NCU09594 (serine--tRNA ligase), Neurospora crassa

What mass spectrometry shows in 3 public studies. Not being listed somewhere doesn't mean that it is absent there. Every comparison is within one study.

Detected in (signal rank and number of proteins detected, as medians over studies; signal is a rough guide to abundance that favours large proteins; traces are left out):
  conidia | rank 1700 of 3600 (1 study)
  cultured cells | rank 1900 of 3200 (2 studies)
  mycelium | rank 2400 of 3600 (1 study)